**Cytochrome c oxidase, cbb3-type, CcoO subunit (ccoO2), Pseudomonas aeruginosa**

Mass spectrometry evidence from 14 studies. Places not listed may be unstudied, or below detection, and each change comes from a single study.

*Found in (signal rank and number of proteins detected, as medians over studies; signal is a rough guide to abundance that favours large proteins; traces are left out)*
intracellular in epithelial cells (Pseudomonas aeruginosa with Homo sapiens); rank 330 of 4200 (1 study)
cultured cells (Pseudomonas aeruginosa with Pseudomonas phage phiKZ); rank 520 of 3300 (1 study)
cultured cells; rank 500 of 2800 (10 studies, middle half 260 to 560)
cultured cells (Pseudomonas aeruginosa with Pseudomonas phage WCHPA-P1); rank 1300 of 3400 (1 study)

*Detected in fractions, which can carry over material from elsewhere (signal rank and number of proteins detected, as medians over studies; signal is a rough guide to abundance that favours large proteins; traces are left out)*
cultured cells, extracellular vesicles; rank 210 of 1500 (2 studies, 180 to 250)

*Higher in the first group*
carbenicillin (4 h) vs untreated 4 h control, in Pseudomonas aeruginosa clinical isolate LESB58 grown in cation-adjusted Mueller-Hinton broth: 2-fold (n=4)

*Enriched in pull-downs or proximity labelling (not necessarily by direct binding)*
heme probe IW28 vs DMSO, in probe-labelled, biotin-enriched proteins from Pseudomonas aeruginosa PAO1 cells: 2.7-fold (n=4)